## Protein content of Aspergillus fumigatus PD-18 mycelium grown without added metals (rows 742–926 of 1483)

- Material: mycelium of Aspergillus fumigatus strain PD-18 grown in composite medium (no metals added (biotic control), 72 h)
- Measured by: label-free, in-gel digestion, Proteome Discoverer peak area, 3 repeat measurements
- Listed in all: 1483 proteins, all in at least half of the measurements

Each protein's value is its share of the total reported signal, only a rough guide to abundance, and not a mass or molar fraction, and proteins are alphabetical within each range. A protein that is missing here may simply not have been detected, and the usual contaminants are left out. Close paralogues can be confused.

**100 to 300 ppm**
{"Gene": "ACLA_024250", "Accession": "A1CPY9", "Name": "Cell wall biogenesis protein phosphatase Ssd1, putative"}
{"Gene": "ACLA_024720", "Accession": "A1CQ35", "Name": "Alpha-1,2-mannosidase family protein, putative"}
{"Gene": "ACLA_033920", "Accession": "A1CJ65", "Name": "Eukaryotic translation initiation factor subunit eIF2A, putative"}
{"Gene": "ACLA_050050", "Accession": "A1CI28", "Name": "NADH dehydrogenase [ubiquinone] 1 alpha subcomplex subunit 1"}
{"Gene": "ACLA_053730", "Accession": "A1C903", "Name": "Outer membrane protein, OMP85 family"}
{"Gene": "ACLA_058360", "Accession": "A1C438", "Name": "Small nuclear ribonucleoprotein SmG, putative"}
{"Gene": "ACLA_085970", "Accession": "A1CUB3", "Name": "40S ribosomal protein S29, putative"}
{"Gene": "ACLA_088230", "Accession": "A1CE35", "Name": "Fumarylacetoacetate hydrolase family protein"}
{"Gene": "af380", "Accession": "Q4WAY4", "Name": "Polyketide transferase af380"}
{"Gene": "af510", "Accession": "Q4WAZ6", "Name": "Multifunctional cytochrome P450 monooxygenase af510"}
{"Gene": "AFUA_1G01680", "Accession": "Q4WKQ2", "Name": "Branched-chain amino acid aminotransferase"}
{"Gene": "AFUA_1G02110", "Accession": "Q4WKK9", "Name": "Phospho-2-dehydro-3-deoxyheptonate aldolase"}
{"Gene": "AFUA_1G02820", "Accession": "Q4WKD8", "Name": "NADH-quinone oxidoreductase Pst2, putative"}
{"Gene": "AFUA_1G03550", "Accession": "Q4WK65", "Name": "Mitochondrial dihydroxy acid dehydratase, putative"}
{"Gene": "AFUA_1G06170", "Accession": "Q4WJF4", "Name": "Proteasome regulatory particle subunit Rpt5, putative"}
{"Gene": "AFUA_1G06470", "Accession": "Q4WJC4", "Name": "Neutral/alkaline nonlysosomal ceramidase, putative"}
{"Gene": "AFUA_1G06610", "Accession": "Q4WJB0", "Name": "NADH-quinone oxidoreductase, 23 kDa subunit, putative"}
{"Gene": "AFUA_1G06940", "Accession": "Q4WJ77", "Name": "Chorismate synthase"}
{"Gene": "AFUA_1G09020", "Accession": "Q4WTK1", "Name": "Nuclear pore complex protein (SonA), putative"}
{"Gene": "AFUA_1G09130", "Accession": "Q4WTJ0", "Name": "PhoD-like phosphatase domain-containing protein"}
{"Gene": "AFUA_1G09810", "Accession": "Q4WTC2", "Name": "PUA RNA binding domain protein, putative"}
{"Gene": "AFUA_1G11120", "Accession": "Q4WSZ3", "Name": "Pru domain-containing protein"}
{"Gene": "AFUA_1G15610", "Accession": "Q4WRP3", "Name": "Oxidoreductase, zinc-binding dehydrogenase family, putative"}
{"Gene": "AFUA_1G17120", "Accession": "Q4WR90", "Name": "Translation elongation factor eEF-1B gamma subunit, putative"}
{"Gene": "AFUA_2G00790", "Accession": "Q4WIS7", "Name": "DUF4440 domain-containing protein"}
{"Gene": "AFUA_2G02780", "Accession": "Q4WI80", "Name": "KH domain RNA-binding protein"}
{"Gene": "AFUA_2G04520", "Accession": "Q4WHR0", "Name": "Fe-containing alcohol dehydrogenase, putative"}
{"Gene": "AFUA_2G06040", "Accession": "Q4WHB0", "Name": "Actin cortical patch component, putative"}
{"Gene": "AFUA_2G07420", "Accession": "Q4X275", "Name": "Actin-bundling protein Sac6, putative"}
{"Gene": "AFUA_2G07810", "Accession": "Q4X237", "Name": "Serine hydroxymethyltransferase"}
{"Gene": "AFUA_2G09090", "Accession": "Q4X1R0", "Name": "Prohibitin, putative"}
{"Gene": "AFUA_2G11940", "Accession": "Q4X0X7", "Name": "Adenylosuccinate lyase"}
{"Gene": "AFUA_2G13010", "Accession": "Q4X0M1", "Name": "Cytochrome c oxidase polypeptide vib"}
{"Gene": "AFUA_2G14490", "Accession": "Q4X071", "Name": "Endoglucanase, putative"}
{"Gene": "AFUA_2G14670", "Accession": "Q4X054", "Name": "Eukaryotic translation initiation factor 3 subunit D"}
{"Gene": "AFUA_2G14905", "Accession": "Q4X030", "Name": "NADH-ubiquinone oxidoreductase 12 kDa subunit, putative"}
{"Gene": "AFUA_2G15290", "Accession": "Q4WZY9", "Name": "DUF636 domain protein"}
{"Gene": "AFUA_2G15590", "Accession": "Q4WZV9", "Name": "Sulfite reductase, putative"}
{"Gene": "AFUA_2G16090", "Accession": "Q4WZQ9", "Name": "Importin subunit alpha"}
{"Gene": "AFUA_2G16370", "Accession": "Q4WZN0", "Name": "60S ribosomal protein L32"}
{"Gene": "AFUA_2G16400", "Accession": "Q4WZM7", "Name": "Translation initiation factor 4B"}
{"Gene": "AFUA_2G16920", "Accession": "Q4WZH4", "Name": "Actin monomer binding protein, putative"}
{"Gene": "AFUA_3G01130", "Accession": "Q4WFT1", "Name": "Cell wall protein, putative"}
{"Gene": "AFUA_3G01340", "Accession": "Q4WFR0", "Name": "DUF636 domain protein"}
{"Gene": "AFUA_3G06720", "Accession": "Q4WWQ7", "Name": "ThiJ/PfpI family protein"}
{"Gene": "AFUA_3G07030", "Accession": "Q4WWT9", "Name": "Glutaminase GtaA"}
{"Gene": "AFUA_3G08960", "Accession": "Q4WXC1", "Name": "Epoxide hydrolase, putative"}
{"Gene": "AFUA_3G10090", "Accession": "Q4WXN0", "Name": "Dihydroneopterin aldolase domain protein"}
{"Gene": "AFUA_3G10490", "Accession": "Q4WXS1", "Name": "DNA damage response protein (Dap1), putative"}
{"Gene": "AFUA_3G11430", "Accession": "Q4WY15", "Name": "Arginase"}
{"Gene": "AFUA_3G12800", "Accession": "Q4WYF0", "Name": "Clathrin-coated vesiclec protein (Bud7), putative"}
{"Gene": "AFUA_3G13440", "Accession": "Q4WYL3", "Name": "Stomatin family protein"}
{"Gene": "AFUA_3G13480", "Accession": "Q4WYL7", "Name": "Translation initiation factor 2 alpha subunit, putative"}
{"Gene": "AFUA_3G14230", "Accession": "Q4WYT8", "Name": "BAR adaptor protein RVS167, putative"}
{"Gene": "AFUA_3G14320", "Accession": "Q4WYU7", "Name": "Golgi transport protein Sly1, putative"}
{"Gene": "AFUA_4G03230", "Accession": "Q4W9Z2", "Name": "Extracellular guanyl-specific ribonuclease RntA"}
{"Gene": "AFUA_4G03850", "Accession": "Q4W9S9", "Name": "Protein kinase Yak1, putative"}
{"Gene": "AFUA_4G03930", "Accession": "Q4W9S1", "Name": "Cysteine synthase B, putative"}
{"Gene": "AFUA_4G04620", "Accession": "Q4W9K3", "Name": "Mitochondrial outer membrane protein (Sam50), putative"}
{"Gene": "AFUA_4G04750", "Accession": "Q4W9J0", "Name": "NADH-ubiquinone oxidoreductase 21 kDa subunit, putative"}
{"Gene": "AFUA_4G06240", "Accession": "Q4WNM2", "Name": "Progesterone binding protein, putative"}
{"Gene": "AFUA_4G06870", "Accession": "Q4WNT3", "Name": "N-glycosyl-transferase"}
{"Gene": "AFUA_4G11300", "Accession": "Q4WQ23", "Name": "V-type proton ATPase subunit a"}
{"Gene": "AFUA_4G11330", "Accession": "Q4WQ26", "Name": "Aha1 domain family"}
{"Gene": "AFUA_4G13580", "Accession": "Q4WQP9", "Name": "Gamma-glutamyltranspeptidase"}
{"Gene": "AFUA_4G13700", "Accession": "Q4WQR1", "Name": "Threonyl-tRNA synthetase, putative"}
{"Gene": "AFUA_5G00230", "Accession": "Q4WDP8", "Name": "Uncharacterized protein"}
{"Gene": "AFUA_5G02180", "Accession": "Q4WE91", "Name": "Cysteine synthase (O-acetylserine (Thiol)-lyase) (Csase)"}
{"Gene": "AFUA_5G03520", "Accession": "Q4WEM3", "Name": "Ca3427-like PBP 2 domain-containing protein"}
{"Gene": "AFUA_5G05630", "Accession": "Q4WTP5", "Name": "60S ribosomal protein L23"}
{"Gene": "AFUA_5G06610", "Accession": "Q4WTZ2", "Name": "Glutathione synthetase"}
{"Gene": "AFUA_5G08240", "Accession": "Q4WUF2", "Name": "MutT/nudix family protein"}
{"Gene": "AFUA_5G09130", "Accession": "Q4WUN9", "Name": "Polysaccharide deacetylase family protein"}
{"Gene": "AFUA_5G09600", "Accession": "Q4WUT5", "Name": "2-nitropropane dioxygenase family oxidoreductase, putative"}
{"Gene": "AFUA_5G10650", "Accession": "Q4WV35", "Name": "Pyridoxamine phosphate oxidase, putative"}
{"Gene": "AFUA_5G11430", "Accession": "Q4WVA8", "Name": "Quinone oxidoreductase, putative"}
{"Gene": "AFUA_5G12780", "Accession": "Q4WVN9", "Name": "Kelch repeat protein"}
{"Gene": "AFUA_6G02480", "Accession": "Q4WCU7", "Name": "Esterase, putative"}
{"Gene": "AFUA_6G04970", "Accession": "Q4WDJ5", "Name": "Phosphoserine aminotransferase"}
{"Gene": "AFUA_6G07430", "Accession": "Q4WN66", "Name": "Pyruvate kinase"}
{"Gene": "AFUA_6G12500", "Accession": "Q4WLS4", "Name": "AhpC/TSA family protein"}
{"Gene": "AFUA_6G14330", "Accession": "Q4WL95", "Name": "5-oxo-L-prolinase, putative"}
{"Gene": "AFUA_7G01510", "Accession": "Q4WAJ3", "Name": "SNARE domain protein"}
{"Gene": "AFUA_7G02140", "Accession": "Q4WAQ6", "Name": "40S ribosomal protein S24"}
{"Gene": "AFUA_7G02310", "Accession": "Q4WAS3", "Name": "Adenine phosphoribosyltransferase 1"}
{"Gene": "AFUA_7G04210", "Accession": "Q4WG92", "Name": "Tropomyosin, putative"}
{"Gene": "AFUA_8G01560", "Accession": "Q4WBA0", "Name": "Aldo-keto reductase (YakC), putative"}
{"Gene": "AFUA_8G04810", "Accession": "Q4WCD5", "Name": "Casein kinase, putative"}
{"Gene": "AFUA_8G06360", "Accession": "Q4WBY5", "Name": "Alpha-1,3-glucanase, putative"}
{"Gene": "AFUB_010850", "Accession": "B0XQR1", "Name": "Cell wall biogenesis protein phosphatase Ssd1, putative"}
{"Gene": "AFUB_012960", "Accession": "B0XRK1", "Name": "Prohibitin complex subunit Phb1, putative"}
{"Gene": "AFUB_016770", "Accession": "B0XPB7", "Name": "Tail specific protease domain-containing protein"}
{"Gene": "AFUB_018920", "Accession": "B0XTK7", "Name": "Phytanoyl-CoA dioxygenase family protein"}
{"Gene": "AFUB_021520", "Accession": "B0XV36", "Name": "D-3-phosphoglycerate dehydrogenase"}
{"Gene": "AFUB_023400", "Accession": "B0XW32", "Name": "Replication protein A 70 kDa DNA-binding subunit"}
{"Gene": "AFUB_025880", "Accession": "B0XS44", "Name": "Carbamoyl-phosphate synthase, large subunit"}
{"Gene": "AFUB_037930", "Accession": "B0XXM5", "Name": "Ribonuclease T2 family, putative"}
{"Gene": "AFUB_043810", "Accession": "B0XZB5", "Name": "Ser/Thr protein phosphatase family"}
{"Gene": "AFUB_044910", "Accession": "B0XZQ8", "Name": "Mitochondrial enoyl reductase, putative"}
{"Gene": "AFUB_047500", "Accession": "B0XX27", "Name": "Alpha-amylase, putative"}
{"Gene": "AFUB_050980", "Accession": "B0Y2C6", "Name": "Farnesyl-pyrophosphate synthetase"}
{"Gene": "AFUB_051250", "Accession": "B0Y2F3", "Name": "Phosphoribosylformylglycinamidine synthase"}
{"Gene": "AFUB_051310", "Accession": "B0Y2F9", "Name": "Nicotinamide nucleotide transhydrogenase, putative"}
{"Gene": "AFUB_052020", "Accession": "B0Y2U6", "Name": "Alpha glucosidase II, alpha subunit, putative"}
{"Gene": "AFUB_052680", "Accession": "B0Y323", "Name": "NTF2 and RRM domain protein"}
{"Gene": "AFUB_064480", "Accession": "B0Y5T1", "Name": "Endosomal cargo receptor (Erp5), putative"}
{"Gene": "AFUB_076030", "Accession": "B0Y842", "Name": "Patched sphingolipid transporter (Ncr1), putative"}
{"Gene": "AFUB_076180", "Accession": "B0Y857", "Name": "Zinc-binding oxidoreductase ToxD, putative"}
{"Gene": "AFUB_079180", "Accession": "B0Y904", "Name": "Mutanase"}
{"Gene": "AFUB_085250", "Accession": "B0YAN2", "Name": "Amidase domain-containing protein"}
{"Gene": "AFUB_090920", "Accession": "B0YCP5", "Name": "Cellular morphogenesis protein (Rax2), putative"}
{"Gene": "AFUB_094680", "Accession": "B0YD87", "Name": "FAD/FMN-containing isoamyl alcohol oxidase MreA"}
{"Gene": "AFUB_100420", "Accession": "B0YEU6", "Name": "O-methylsterigmatocystin oxidoreductase, putative"}
{"Gene": "Alp", "Accession": "O74265", "Name": "Alkaline protease"}
{"Gene": "An04g04480", "Accession": "A2QIR8", "Name": "Remark: LovC Aspergillus terreus interacts with lovastatin nonaketide synthase"}
{"Gene": "An04g05270", "Accession": "A2QIZ5", "Name": "Contig An04c0170, genomic contig"}
{"Gene": "An13g00740", "Accession": "A2R1C5", "Name": "sphingolipid C(9)-methyltransferase"}
{"Gene": "AO090005001092", "Accession": "Q2UQV0", "Name": "Pyridine nucleotide-disulphide oxidoreductase"}
{"Gene": "AO1008_05587", "Accession": "A0A064AZL2", "Name": "V-type proton ATPase subunit a"}
{"Gene": "Ao3042_04154", "Accession": "I8A4G9", "Name": "P-type ATPase"}
{"Gene": "Ao3042_05244", "Accession": "I8A2H8", "Name": "Inosine-5'-monophosphate dehydrogenase"}
{"Gene": "arp4", "Accession": "Q4WHA3", "Name": "Actin-related protein 4"}
{"Gene": "asf1", "Accession": "Q4WXX5", "Name": "Histone chaperone asf1"}
{"Gene": "ATEG_01062", "Accession": "Q0CZ22", "Name": "Coronin"}
{"Gene": "ATEG_03304", "Accession": "Q0CSN0", "Name": "Peptidase M20 dimerisation domain-containing protein"}
{"Gene": "ATEG_05254", "Accession": "Q0CM30", "Name": "Uncharacterized protein"}
{"Gene": "ATEG_06543", "Accession": "Q0CIE1", "Name": "Superoxide dismutase"}
{"Gene": "ATEG_07405", "Accession": "Q0CFX9", "Name": "Proteasome component C1"}
{"Gene": "ATEG_07928", "Accession": "Q0CEF6", "Name": "Thioredoxin"}
{"Gene": "BA78_0042", "Accession": "A0A084BL17", "Name": "Carbohydrate kinase"}
{"Gene": "BA78_0100", "Accession": "A0A084BW88", "Name": "Glutamine serine proline rich protein"}
{"Gene": "BA78_0426", "Accession": "A0A084BLB7", "Name": "Valyl tRNA synthetase"}
{"Gene": "BA78_0689", "Accession": "A0A084BLZ3", "Name": "Mitochondrial phosphate carrier protein"}
{"Gene": "BA78_1141", "Accession": "A0A084BVT8", "Name": "Mitochondrial enoyl reductase"}
{"Gene": "BA78_1629", "Accession": "A0A084BCV9", "Name": "Uncharacterized protein"}
{"Gene": "BA78_1664", "Accession": "A0A084BCS9", "Name": "RNA polymerase II subunit 3"}
{"Gene": "BA78_2201", "Accession": "A0A084BUN6", "Name": "N acetylglucosamine phosphate mutase"}
{"Gene": "BA78_2431", "Accession": "A0A084BWQ6", "Name": "Uncharacterized protein"}
{"Gene": "BA78_2477", "Accession": "A0A084BK91", "Name": "Cytochrome P450 oxidoreductase"}
{"Gene": "BA78_2512", "Accession": "A0A084BKB5", "Name": "Dimethylallyl tryptophan synthase"}
{"Gene": "BA78_2574", "Accession": "A0A084BP25", "Name": "Ubiquitin protein ligase Sel1/Ubx2"}
{"Gene": "BA78_2583", "Accession": "A0A084BP37", "Name": "Peptidase D"}
{"Gene": "BA78_2600", "Accession": "A0A084BXA8", "Name": "Uncharacterized protein"}
{"Gene": "BA78_3430", "Accession": "A0A084C0M5", "Name": "Protein phosphatase 2C"}
{"Gene": "BA78_4022", "Accession": "A0A084BIW8", "Name": "Palmitoyl protein thioesterase"}
{"Gene": "BA78_4378", "Accession": "A0A084BJG7", "Name": "ATPase H /K alpha subunit"}
{"Gene": "BA78_4420", "Accession": "A0A084BJI9", "Name": "Asparagine synthetase Asn2"}
{"Gene": "BA78_4523", "Accession": "A0A084BFN1", "Name": "Cytoskeleton assembly control protein Sla2"}
{"Gene": "BA78_4722", "Accession": "A0A084BX58", "Name": "Phosphatidyl synthase"}
{"Gene": "BA78_4791", "Accession": "A0A084BJ77", "Name": "Beta alanine synthase"}
{"Gene": "BA78_4813", "Accession": "A0A084BJ39", "Name": "Exo beta 1,3 glucanase"}
{"Gene": "BA78_5497", "Accession": "A0A084BRF5", "Name": "Uncharacterized protein"}
{"Gene": "BA78_5622", "Accession": "A0A084BY36", "Name": "Uncharacterized protein"}
{"Gene": "BA78_5623", "Accession": "A0A084BMJ4", "Name": "Uncharacterized protein"}
{"Gene": "BA78_5733", "Accession": "A0A084BWZ4", "Name": "Beta-glucosidase"}
{"Gene": "BA78_6082", "Accession": "A0A084BNR5", "Name": "Isovaleryl CoA dehydrogenase IvdA"}
{"Gene": "BA78_6231", "Accession": "A0A084BYS1", "Name": "Aspartic type endopeptidase OpsB"}
{"Gene": "BA78_6384", "Accession": "A0A084BRR1", "Name": "Dynamin GTPase"}
{"Gene": "BA78_6400", "Accession": "A0A084BWT9", "Name": "Acyl CoA dehydrogenase"}
{"Gene": "BA78_6497", "Accession": "A0A084BKH8", "Name": "Stress response protein Ish1"}
{"Gene": "BA78_7361", "Accession": "A0A084BVC5", "Name": "Dehydrogenase/reductase short chain"}
{"Gene": "BA78_7597", "Accession": "A0A084BTI4", "Name": "Uncharacterized protein"}
{"Gene": "BA78_7666", "Accession": "A0A084C1U1", "Name": "Uncharacterized protein"}
{"Gene": "BA78_8072", "Accession": "A0A084C0P2", "Name": "Uncharacterized protein"}
{"Gene": "BA78_8267", "Accession": "A0A084BHR7", "Name": "Eukaryotic translation initiation factor 5A"}
{"Gene": "btgE", "Accession": "Q4WC60", "Name": "Probable beta-glucosidase btgE"}
{"Gene": "cnaA", "Accession": "Q4WUR1", "Name": "Serine/threonine-protein phosphatase 2B catalytic subunit"}
{"Gene": "ENGL1", "Accession": "Q9UVV0", "Name": "Beta(1-3)endoglucanase"}
{"Gene": "erg10A", "Accession": "Q4WLA8", "Name": "Acetyl-CoA acetyltransferase erg10A, mitochondrial"}
{"Gene": "EURHEDRAFT_377481", "Accession": "A0A017SGI2", "Name": "ARF/SAR superfamily"}
{"Gene": "EURHEDRAFT_410168", "Accession": "A0A017SKI5", "Name": "Carboxypeptidase"}
{"Gene": "EURHEDRAFT_410369", "Accession": "A0A017SKL0", "Name": "Leukotriene A(4) hydrolase"}
{"Gene": "EURHEDRAFT_417784", "Accession": "A0A017RZA6", "Name": "Glia maturation factor beta"}
{"Gene": "EURHEDRAFT_522036", "Accession": "A0A017SJX8", "Name": "Putative ATP dependent RNA helicase"}
{"Gene": "fetC", "Accession": "Q5SE94", "Name": "Ferroxidase"}
{"Gene": "HK57_00279", "Accession": "A0A0C1E724", "Name": "Phosphatidylinositol:UDP-GlcNAc transferase"}
{"Gene": "hmgA", "Accession": "Q4WHT9", "Name": "Homogentisate 1,2-dioxygenase hmgA"}
{"Gene": "hta1", "Accession": "Q0CBD2", "Name": "Histone H2A"}
{"Gene": "MEF1", "Accession": "A0A084BET0", "Name": "Elongation factor G, mitochondrial"}
{"Gene": "plyA", "Accession": "B0XT32", "Name": "Probable pectate lyase A"}
{"Gene": "sodC", "Accession": "Q9Y8D9", "Name": "Superoxide dismutase [Cu-Zn]"}
{"Gene": "sub2", "Accession": "Q4WCW2", "Name": "ATP-dependent RNA helicase sub2"}
{"Gene": "tif34", "Accession": "B0XYC8", "Name": "Eukaryotic translation initiation factor 3 subunit I"}
{"Gene": "vps10", "Accession": "B0YA89", "Name": "Vacuolar protein sorting/targeting protein 10"}
{"Gene": "xyn11A", "Accession": "V5R355", "Name": "Endo-1,4-beta-xylanase"}